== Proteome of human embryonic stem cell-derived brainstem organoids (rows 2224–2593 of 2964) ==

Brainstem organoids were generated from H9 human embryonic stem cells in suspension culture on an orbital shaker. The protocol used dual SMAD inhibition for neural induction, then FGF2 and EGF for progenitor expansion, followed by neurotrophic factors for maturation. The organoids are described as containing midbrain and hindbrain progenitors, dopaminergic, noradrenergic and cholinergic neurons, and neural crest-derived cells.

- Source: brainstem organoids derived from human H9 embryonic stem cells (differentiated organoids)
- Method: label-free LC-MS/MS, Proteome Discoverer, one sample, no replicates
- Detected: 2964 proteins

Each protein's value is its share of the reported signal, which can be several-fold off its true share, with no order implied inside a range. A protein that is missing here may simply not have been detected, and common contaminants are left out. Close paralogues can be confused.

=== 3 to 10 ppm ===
Gene name	Accession
AAGAB	Q6PD74
ABCF2	Q9UG63
ABHD11	Q8NFV4
ABHD12	Q8N2K0
ABHD16A	O95870
ACBD3	Q9H3P7
ACY1	Q03154
ADAM10	O14672
ADGRL2	O95490
ADPGK	Q9BRR6
AEBP1	Q8IUX7
ALG1	Q9BT22
AMPH	P49418
ANK2	Q01484
ANKMY2	Q8IV38
AP1G1	O43747
AP3D1	O14617
ARFIP1	P53367
ARHGEF2	Q92974
ATAD1	Q8NBU5
ATF7IP	Q6VMQ6
ATP13A1	Q9HD20
ATP2B1	P20020
ATXN2	Q99700
AUP1	Q9Y679
AURKB	Q96GD4
BAG2	O95816
BCKDHB	P21953
BRD1	O95696
BRD3	Q15059
C1QBP	Q07021
CAMK2G	Q13555
CARS2	Q9HA77
CAST	P20810
CBFB	Q13951
CCDC22	O60826
CD59	P13987
CDC42BPB	Q9Y5S2
CDCA5	Q96FF9
CDH1	P12830
CDK11B	P21127
CDK6	Q00534
CDK9	P50750
CEBPZ	Q03701
CHAF1B	Q13112
CHRAC1	Q9NRG0
CIAO1	O76071
CIT	O14578
CKMT1A	P12532
CLIP2	Q9UDT6
CLUH	O75153
CMSS1	Q9BQ75
COL6A2	P12110
COLEC12	Q5KU26
COMMD8	Q9NX08
CPS1	P31327
CPSF2	Q9P2I0
CROCC	Q5TZA2
CSNK1A1	P48729
CTDSPL2	Q05D32
CTSL	P07711
CUL4B	Q13620
CYP2S1	Q96SQ9
CYP51A1	Q16850
DAG1	Q14118
DCAF13	Q9NV06
DCHS1	Q96JQ0
DHCR24	Q15392
DHPS	P49366
DHRS4	Q9BTZ2
DHX16	O60231
DHX8	Q14562
DIDO1	Q9BTC0
DIS3	Q9Y2L1
DLK1	P80370
DNAJA3	Q96EY1
DNAJC11	Q9NVH1
DNM1	Q05193
DOCK1	Q14185
DPM1	O60762
DPP7	Q9UHL4
EDIL3	O43854
EFHD2	Q96C19
EHMT2	Q96KQ7
EIF2B3	Q9NR50
EIPR1	Q53HC9
ELMOD2	Q8IZ81
EMC10	Q5UCC4
EMILIN1	Q9Y6C2
EPB41L3	Q9Y2J2
EPHX2	P34913
ESRP1	Q6NXG1
ESYT2	A0FGR8
EXOC7	Q9UPT5
EXOC8	Q8IYI6
EXOSC5	Q9NQT4
EXOSC8	Q96B26
EXOSC9	Q06265
FADS1	O60427
FAM241B	Q96D05
FCF1	Q9Y324
FGF2	P09038
FLYWCH2	Q96CP2
FMR1	Q06787
FSD1	Q9BTV5
FYTTD1	Q96QD9
GALM	Q96C23
GALNS	P34059
GCA	P28676
GINS2	Q9Y248
GIPC1	O14908
GMDS	O60547
GNAI1	P63096
GNL2	Q13823
GORASP2	Q9H8Y8
GTF2F2	P13984
H2BC26	Q8N257
HAUS6	Q7Z4H7
HDAC6	Q9UBN7
HEBP2	Q9Y5Z4
HPF1	Q9NWY4
HS1BP3	Q53T59
HSDL1	Q3SXM5
HSPBP1	Q9NZL4
IDH3B	O43837
IFT74	Q96LB3
IGFBP5	P24593
IGSF3	O75054
IMP3	Q9NV31
INCENP	Q9NQS7
INPPL1	O15357
IQGAP2	Q13576
IRF2BP1	Q8IU81
IWS1	Q96ST2
KHDRBS3	O75525
KIF2C	Q99661
KIFC1	Q9BW19
KLC4	Q9NSK0
KNOP1	Q1ED39
KPNA4	O00629
KRAS	P01116
LAMTOR3	Q9UHA4
LARP4	Q71RC2
LARS2	Q15031
LAS1L	Q9Y4W2
LEMD3	Q9Y2U8
LGMN	Q99538
LLPH	Q9BRT6
LRBA	P50851
LSG1	Q9H089
LUC7L	Q9NQ29
LYAR	Q9NX58
MAP1A	P78559
MAP2K1	Q02750
MCTS1	Q9ULC4
MECP2	P51608
MED17	Q9NVC6
MED18	Q9BUE0
MEPCE	Q7L2J0
MGME1	Q9BQP7
MLH1	P40692
MMS19	Q96T76
MMUT	P22033
MORC2	Q9Y6X9
MPG	P29372
MPP2	Q14168
MRPL1	Q9BYD6
MRPL14	Q6P1L8
MRPL4	Q9BYD3
MRPL41	Q8IXM3
MRPL43	Q8N983
MRPL51	Q4U2R6
MRPL53	Q96EL3
MRPL55	Q7Z7F7
MRPS11	P82912
MRPS14	O60783
MRPS18A	Q9NVS2
MRPS18B	Q9Y676
MRPS2	Q9Y399
MRPS27	Q92552
MRPS33	Q9Y291
MRPS35	P82673
MSI2	Q96DH6
MTCL3	Q5TF21
MTFR1L	Q9H019
MTX1	Q13505
MVD	P53602
MYCBP	Q99417
MYH7	P12883
MYL6B	P14649
MYO1C	O00159
NACC1	Q96RE7
NAGK	Q9UJ70
NAGLU	P54802
NCAPD2	Q15021
NCAPH	Q15003
NDUFA10	O95299
NDUFAF2	Q8N183
NDUFAF3	Q9BU61
NDUFB6	O95139
NDUFS5	O43920
NECAP2	Q9NVZ3
NECTIN1	Q15223
NELFA	Q9H3P2
NID2	Q14112
NIPBL	Q6KC79
NIT2	Q9NQR4
NOB1	Q9ULX3
NOP16	Q9Y3C1
NOVA1	P51513
NPC1	O15118
NPM3	O75607
NR2F1	P10589
NUDT11	Q96G61
NUP160	Q12769
NUP37	Q8NFH4
NUP85	Q9BW27
NUP88	Q99567
OXA1L	Q15070
PAK1	Q13153
PALM2AKAP2	Q9Y2D5
PARD3	Q8TEW0
PARD6B	Q9BYG5
PDCD4	Q53EL6
PDCL	Q13371
PDLIM4	P50479
PDLIM7	Q9NR12
PIGS	Q96S52
PIK3C2A	O00443
PIMREG	Q9BSJ6
PIP4K2A	P48426
PIP4K2B	P78356
PLAA	Q9Y263
PLXNB2	O15031
PML	P29590
PNPLA6	Q8IY17
PODXL	O00592
POGLUT3	Q7Z4H8
POLR1E	Q9GZS1
POLR2H	P52434
POM121C	A8CG34
PPCS	Q9HAB8
PPID	Q08752
PPM1A	P35813
PPP1R12A	O14974
PRKCI	P41743
PRP4K	Q13523
PRPF38A	Q8NAV1
PRXL2B	Q8TBF2
PTBP3	O95758
PTCD3	Q96EY7
PTGES2	Q9H7Z7
PTPN13	Q12923
PURB	Q96QR8
QRICH1	Q2TAL8
RAB35	Q15286
RABEP1	Q15276
RAP1GDS1	P52306
RAP2B	P61225
RBFOX2	O43251
RBM15B	Q8NDT2
RBM19	Q9Y4C8
RBM27	Q9P2N5
RBMXL1	Q96E39
RBPMS2	Q6ZRY4
RDH13	Q8NBN7
RELA	Q04206
RFC1	P35251
RIOX1	Q9H6W3
RNF181	Q9P0P0
RNF40	O75150
RPAP3	Q9H6T3
RPL37	P61927
RPRD1A	Q96P16
RPRD2	Q5VT52
RPS19BP1	Q86WX3
RRM2	P31350
SAP130	Q9H0E3
SCAF1	Q9H7N4
SCAMP1	O15126
SCAMP2	O15127
SCLY	Q96I15
SDAD1	Q9NVU7
SEC24A	O95486
SEL1L	Q9UBV2
SEPTIN8	Q92599
SHTN1	A0MZ66
SLC25A12	O75746
SLC7A5	Q01650
SMARCD2	Q92925
SMIM20	Q8N5G0
SMYD3	Q9H7B4
SNX4	O95219
SORL1	Q92673
SPARC	P09486
SPTLC1	O15269
SS18	Q15532
SSNA1	O43805
SSR3	Q9UNL2
STAT3	P40763
STMN2	Q93045
STRN	O43815
STUB1	Q9UNE7
STXBP3	O00186
SURF4	O15260
SURF6	O75683
SUZ12	Q15022
TAGLN	Q01995
TBC1D13	Q9NVG8
TBC1D15	Q8TC07
TBL3	Q12788
TCEAL4	Q96EI5
TEAD1	P28347
TES	Q9UGI8
THY1	P04216
TIMM10	P62072
TLN2	Q9Y4G6
TM9SF3	Q9HD45
TMA16	Q96EY4
TMCO1	Q9UM00
TMX2	Q9Y320
TOM1	O60784
TP53RK	Q96S44
TPPP	O94811
TRIM2	Q9C040
TRIP6	Q15654
TRMT1	Q9NXH9
TRNT1	Q96Q11
TRRAP	Q9Y4A5
TSFM	P43897
TST	Q16762
TTYH3	Q9C0H2
TUBA8	Q9NY65
TXLNG	Q9NUQ3
TXNDC9	O14530
UBAC2	Q8NBM4
UBAP2	Q5T6F2
UBE2C	O00762
UBE2L6	O14933
UBE3A	Q05086
UBFD1	O14562
UBR5	O95071
UCK2	Q9BZX2
UNC119B	A6NIH7
UNC45A	Q9H3U1
UTP15	Q8TED0
UTP3	Q9NQZ2
VGF	O15240
VMA22	Q96NT0
VPS25	Q9BRG1
VPS36	Q86VN1
VWA8	A3KMH1
WASF2	Q9Y6W5
WASHC2A	Q641Q2
WDR33	Q9C0J8
WDR54	Q9H977
WNK1	Q9H4A3
XAB2	Q9HCS7
XPOT	O43592
YARS2	Q9Y2Z4
YIF1B	Q5BJH7
YME1L1	Q96TA2
ZC3H15	Q8WU90
ZCCHC3	Q9NUD5
ZIC2	O95409
ZMYM2	Q9UBW7
ZMYM4	Q5VZL5
ZNF48	Q96MX3
ZNF687	Q8N1G0
ZPR1	O75312